== DEK proto-onco (DEK) in Canis lupus ==

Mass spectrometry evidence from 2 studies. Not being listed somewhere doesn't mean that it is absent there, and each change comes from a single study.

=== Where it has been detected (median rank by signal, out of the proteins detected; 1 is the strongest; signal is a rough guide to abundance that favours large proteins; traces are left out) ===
endothelial colony-forming cells  #1200 of 7200 (1 study)
SI-6 cells (Canis lupus familiaris with Influenza A virus)  #820 of 1300 (1 study)
MDCK cells (Canis lupus familiaris with Influenza A virus)  #830 of 1300 (1 study)